RPF1, Ribosome production factor 1 in Saccharomyces cerevisiae

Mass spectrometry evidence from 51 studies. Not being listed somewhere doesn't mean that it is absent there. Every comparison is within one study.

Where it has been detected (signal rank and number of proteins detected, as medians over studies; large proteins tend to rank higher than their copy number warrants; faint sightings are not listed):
cultured cells; #1400 of 3400 (46 studies, middle half 1100 to 1500)

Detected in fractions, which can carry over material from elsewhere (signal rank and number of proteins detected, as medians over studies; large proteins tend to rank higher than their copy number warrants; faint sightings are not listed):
cultured cells, 78,000 g pellet; #440 of 2800 (1 study)
cultured cells, ribosomes; #380 of 1900 (1 study)
cultured cells, crude membranes; #530 of 3500 (1 study)
cultured cells, ER membranes, Rtn1 immunoisolation; #370 of 1600 (1 study)
cultured cells, nucleus; #600 of 3400 (1 study)
cultured cells, insoluble fraction; #660 of 3200 (1 study)
cultured cells, chromatin; #810 of 4000 (1 study)
cultured cells, 24,000 g pellet; #990 of 3400 (1 study)

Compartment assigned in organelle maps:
nucleus; yeast cells

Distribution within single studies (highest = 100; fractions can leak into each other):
fractions of cultured cells: ER membranes, Rtn1 immunoisolation 100, crude membranes 44, whole 18, carbonate-washed membranes 8
fractions of cultured cells: 78,000 g pellet 100, 24,000 g pellet 45, 1,000 g pellet 32, 12,000 g pellet 31, down to cytosol 25

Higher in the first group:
30 min recovery vs YPE growth, wild type, in Saccharomyces cerevisiae cells: 2.2x (n=3)
2 h recovery vs YPE growth, wild type, in Saccharomyces cerevisiae cells: 2.9x (n=3)
heat stress (39 C) vs unstressed, in formaldehyde cross-linked total lysate (low-speed clarified) of Saccharomyces cerevisiae cells expressing Myc-tagged Tpk3: 3.5x (n=3)

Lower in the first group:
tunicamycin (4 h) vs untreated, in wild-type Saccharomyces cerevisiae cells grown in SCD medium: 2.9x (n=4)
tunicamycin (4 h) vs untreated, in rpn4 deletion cells, in wild-type Saccharomyces cerevisiae cells grown in SCD medium: 4.1x (n=4)
42 °C for 30 min vs 25 °C, in soluble fraction of Saccharomyces cerevisiae cultures: 2.6x (n=6)
46 °C for 30 min vs 25 °C, in soluble fraction of Saccharomyces cerevisiae cultures: quantified only in 25 °C (n=3)
nitrogen limitation (C/N 30) vs carbon limitation, in Saccharomyces cerevisiae chemostat cultures at dilution rate 0.2 per hour: 1.3x (n=2)
nitrogen limitation (C/N 50) vs carbon limitation, in Saccharomyces cerevisiae chemostat cultures at dilution rate 0.2 per hour: 1.5x (n=2)
ups1Δ vs wild type, in Saccharomyces cerevisiae cells grown in synthetic complete glucose medium: 1.5x (n=4)
42 °C for 60 min vs 25 °C, wild type, in Saccharomyces cerevisiae cells: 1.9x (n=3)
42 °C for 60 min vs 25 °C, Hsf1-depleted Msn2/4-deleted cells, in Saccharomyces cerevisiae cells: 1.9x (n=3)
37 °C for 60 min vs 25 °C, Hsf1-depleted Msn2/4-deleted cells, in Saccharomyces cerevisiae cells: 1.8x (n=3)
42 °C for 30 min vs 25 °C, control strain, in Saccharomyces cerevisiae anchor-away strain cells: 1.5x (n=3)
42 °C for 30 min vs 25 °C, Hsf1-depleted Msn2/4-deleted cells, in Saccharomyces cerevisiae anchor-away strain cells: 1.7x (n=3)
2 h glycerol at 37°C vs glucose, wild type, in Saccharomyces cerevisiae BY4741 cells: 1.7x (n=4)
8 mM DTT (2 h) vs untreated, in whole-cell homogenate of Saccharomyces cerevisiae (strain SSY122) cells grown in SCD medium: 2.2x (n=3)
2 ug/ml tunicamycin (3 h) vs untreated, in whole-cell homogenate of Saccharomyces cerevisiae (strain SSY122) cells grown in SCD medium: 2.7x (n=3)
ethanol vs glucose as carbon source, wild type, in Saccharomyces cerevisiae cells: 2.3x (n=4)

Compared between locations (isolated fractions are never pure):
pellet vs supernatant fraction, unstressed, in high-speed sedimentation fractions of cross-linked lysate of Saccharomyces cerevisiae cells expressing Myc-tagged Tpk3: 2.8x higher (n=3)

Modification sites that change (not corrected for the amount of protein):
T69 phosphorylation (P38805): rapamycin for 1 h vs untreated, in npr1 deletion cells, in Saccharomyces cerevisiae cells grown in synthetic dextrose complete medium: 2.1x lower (n=3)
T69 phosphorylation (P38805): nitrogen starvation vs exponential growth, wild type, in Saccharomyces cerevisiae wild-type cells grown in synthetic dextrose complete medium: 2.8x lower (n=6)